## IGLV3-21 (Immunoglobulin lambda variable 3-21), Homo sapiens

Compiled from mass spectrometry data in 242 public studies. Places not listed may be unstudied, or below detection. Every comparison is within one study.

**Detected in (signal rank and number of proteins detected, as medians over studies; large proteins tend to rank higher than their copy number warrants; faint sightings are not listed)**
  dermal interstitial fluid — #49 of 1300 (1 study)
  nasal secretions — #68 of 1400 (1 study)
  mural thrombus — #81 of 1700 (1 study)
  bronchoalveolar lavage fluid (Homo sapiens with Severe acute respiratory syndrome coronavirus 2) — #76 of 720 (1 study)
  blood plasma (Homo sapiens with Severe acute respiratory syndrome coronavirus 2) — #53 of 290 (1 study)
  blood — #100 of 760 (2 studies, 99 to 110)
  saliva — #140 of 770 (7 studies, 90 to 500)
  blood plasma — #98 of 350 (54 studies, middle half 76 to 150)
  articular cartilage — #320 of 3800 (2 studies, 200 to 450)
  follicular fluid — #140 of 590 (2 studies, 110 to 170)
  synovial fluid — #120 of 400 (2 studies, 75 to 170)
  seroma fluid — #89 of 210 (1 study)
  aqueous humor — #170 of 700 (5 studies, 110 to 470)
  blood serum — #120 of 350 (26 studies, middle half 66 to 150)
  surgical drain fluid — #280 of 1700 (1 study)
  urine — #270 of 1500 (7 studies, 92 to 470)
  drain fluid — #270 of 1500 (1 study)
  gingival crevicular fluid — #210 of 880 (1 study)
  tear fluid and conjunctival cells — #240 of 1100 (1 study)
  ovary — #350 of 2300 (1 study)
  aortic valve — #460 of 3800 (1 study)
  tumor interstitial fluid — #350 of 2200 (1 study)
  cerebrospinal fluid — #210 of 750 (20 studies, middle half 140 to 330)
  cerebrospinal fluid (Homo sapiens with Streptococcus pneumoniae) — #110 of 160 (1 study)
  bronchoalveolar lavage fluid — #380 of 1900 (4 studies, 160 to 1500)
  feces — #240 of 610 (1 study)
  sputum — #260 of 740 (4 studies, 95 to 680)
  liver metastasis — #810 of 7000 (1 study)
  amniotic fluid — #400 of 1700 (2 studies, 310 to 500)
  sonicate fluid — #430 of 1900 (2 studies, 78 to 790)
  outer annulus fibrosus — #400 of 1500 (1 study)
  urinary bladder — #700 of 4600 (1 study)
  infrarenal aorta — #520 of 2300 (1 study)
  subcutaneous adipose tissue — #760 of 4800 (2 studies, 710 to 810)
  kidney stone — #220 of 400 (1 study)
  colon submucosa/wall — #630 of 3000 (1 study)
  appendix — #570 of 2000 (1 study)
  lung tumor — #1000 of 6600 (3 studies, 810 to 1600)
  oral squamous cell carcinoma — #880 of 4600 (1 study)
  tear fluid — #640 of 2400 (5 studies, 130 to 730)
  breast — #470 of 1200 (3 studies, 230 to 1100)
  placenta — #780 of 2500 (1 study)
  pancreatic tumor stroma — #740 of 1900 (1 study)
  type 1 skeletal muscle fibers — #730 of 1900 (1 study)
  thyroid — #810 of 2200 (1 study)
  seminal vesicle — #740 of 1800 (1 study)
  mammary gland — #570 of 950 (1 study)
  type 2 skeletal muscle fibers — #840 of 1900 (1 study)
  skin — #1200 of 4200 (6 studies, 460 to 3600)
  colon goblet cells — #1600 of 6800 (1 study)
  myocardium — #1100 of 2800 (1 study)
  breast tumor — #1500 of 4800 (2 studies, 860 to 2100)
  head and neck squamous cell carcinoma tumor — #2100 of 9200 (1 study)
  adrenal gland — #1500 of 4900 (2 studies, 1100 to 1900)
  fibroblastic foci — #1100 of 2700 (1 study)
  skull — #1300 of 3300 (1 study)
  visceral adipose tissue — #1100 of 2500 (1 study)
  epithelium overlying fibroblastic foci — #1100 of 2500 (1 study)
  ascending colon — #1100 of 2300 (1 study)
  right atrial appendage — #1400 of 3900 (1 study)
  melanoma — #2000 of 7300 (1 study)
  left ventricle — #2000 of 6700 (2 studies, 1300 to 2800)
  right ventricle myocardium — #1300 of 2600 (1 study)
  pancreatic tumor — #1300 of 2600 (3 studies, 690 to 1300)
  lung — #1600 of 4100 (4 studies, 250 to 3200)
  semen — #1100 of 1800 (1 study)
  vertebra bone marrow — #2000 of 5400 (1 study)
  temporal artery — #1800 of 4200 (1 study)
  spleen — #1600 of 3200 (1 study)
  ovarian tumor — #2400 of 7300 (3 studies, 1800 to 3600)
  skeletal muscle fibers — #1300 of 2200 (1 study)
  muscle-tendon tissue — #1600 of 3000 (1 study)
  honeycomb cyst airway — #1800 of 3500 (1 study)
  left atrial appendage — #1500 of 2200 (1 study)
  intestine — #1500 of 2200 (1 study)
  skull bone marrow — #2100 of 4300 (1 study)
  brain — #2300 of 5100 (1 study)
  left ventricle myocardium — #1700 of 2700 (1 study)
  pancreatic neuroendocrine neoplasm — #2900 of 7000 (1 study)
  skeletal muscle — #2400 of 4200 (3 studies, 1200 to 3400)
  neutrophils — #2700 of 5000 (1 study)
  ovarian carcinoma — #2500 of 4400 (1 study)
  prostate — #2400 of 3800 (2 studies, 430 to 4300)
  liver — #2800 of 5000 (8 studies, middle half 2000 to 2900)
  colorectal tumor — #3400 of 7000 (2 studies, 2700 to 4100)
  bile duct — #2800 of 4600 (1 study)
  occipital artery — #2700 of 4200 (1 study)
  heart — #2800 of 4400 (2 studies, 2800 to 2900)
  pelvis — #3600 of 5400 (1 study)
  memory T cells — #3700 of 5500 (1 study)
  thoracic aorta — #4300 of 6800 (1 study)
  medulloblastoma — #5500 of 8200 (1 study)
  medulloblastoma tumor — #5600 of 8300 (1 study)

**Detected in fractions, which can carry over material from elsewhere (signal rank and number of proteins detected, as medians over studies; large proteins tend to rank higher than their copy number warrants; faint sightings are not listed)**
  blood plasma, perchloric acid-soluble fraction — #87 of 660 (1 study)
  ascites, soluble fraction — #100 of 380 (1 study)
  ascites, extracellular vesicles — #310 of 2400 (2 studies, 190 to 440)
  cerebrospinal fluid, extracellular vesicles — #250 of 1300 (1 study)
  blood plasma, extracellular vesicles — #200 of 810 (9 studies, middle half 100 to 230)
  blood plasma, depleted of abundant proteins — #290 of 1600 (6 studies, 53 to 640)
  platelets, secretome — #540 of 1900 (1 study)

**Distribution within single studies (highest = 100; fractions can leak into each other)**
  fractions of blood plasma: extracellular vesicles 100, whole 75, depleted of abundant proteins 2

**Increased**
  aneurysm tissue without thrombus vs control aorta [infrarenal abdominal aorta tissue from human adults]: 4.5x (n=5)
  idiopathic pulmonary fibrosis vs non-ILD control [soluble protein fraction of human lung tissue]: 5.6x (n=5)
  periprosthetic joint infection vs non-infectious arthroplasty failure [sonicate fluid from arthroplasty components removed at revision surgery from people]: 1.9x (n=24)
  CKD stage 3 vs healthy controls [urine of adult people]: 4.3x (n=6)
  CKD stage 5 vs healthy controls [urine of adult people]: 6.1x (n=6)
  CKD stage 5 vs CKD stage 1 [urine of adult people]: 2.9x (n=9)
  recipients 4 weeks after transplantation vs donors before transplantation [urine of people in living kidney transplantation]: 3.3x (n=23)
  reconditioning with whole blood vs decellularized [tissue-engineered human veins]: 7.4x (n=15)

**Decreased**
  primary colorectal carcinoma vs normal adjacent mucosa [colon tissue of patients with metastatic colorectal cancer]: 3.2x (n=4)
  colorectal cancer tumor vs adjacent normal tissue [colon tissue from colorectal cancer patients]: 2x (n=45)
  hepatocellular carcinoma vs intrahepatic cholangiocarcinoma on normal liver [fresh-frozen tumour tissue from patients with liver or bile duct cancers]: 4.3x (n=6)
  formalin-fixed paraffin-embedded vs fresh frozen preservation [WHO grade I meningioma tumour tissue from patients]: 2.1x (n=8)

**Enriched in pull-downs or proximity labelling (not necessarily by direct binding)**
  streptolysin O pull-down vs GFP pull-down [pooled human plasma affinity-enriched on Strep-Tactin resin with a tagged bait]: 9.9x (n=3, technical repeats)
  streptolysin O pull-down vs GFP pull-down, 50% plasma [pooled human plasma affinity-enriched on Strep-Tactin resin with a tagged bait]: quantified only in SLO 50% (n=3, technical repeats)
  streptolysin O pull-down vs GFP pull-down, undiluted plasma [pooled human plasma affinity-enriched on Strep-Tactin resin with a tagged bait]: quantified only in SLO 100% (n=3, technical repeats)
  streptolysin O pull-down vs GFP alone, undiluted plasma [Strep-Tactin pull-downs from pooled human blood plasma]: quantified only in SLO undiluted (n=3, technical repeats)
  streptolysin O pull-down vs GFP alone, plasma diluted to 50% [Strep-Tactin pull-downs from pooled human blood plasma]: quantified only in SLO 50% (n=3, technical repeats)
  C5a peptidase pull-down vs GFP alone, plasma diluted to 50% [Strep-Tactin pull-downs from pooled human blood plasma]: quantified only in C5AP 50% (n=3, technical repeats)
  anti-TBC1D4 pull-down (basal) vs control IgG [anti-TBC1D4 immunoprecipitates from human skeletal muscle]: quantified only in Basal (n=4)

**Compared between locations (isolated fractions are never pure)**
  anion exchange early peak vs protein extract [guanidine-HCl extracts of thoracic aortic aneurysm tissue from patients]: 2.5x lower (n=3)
  EV-rich SEC fraction vs bulk protein SEC fraction [Homo sapiens ascites]: 55x lower (n=12)
  stroma vs tumor epithelium [Homo sapiens]: 7.2x higher (n=15)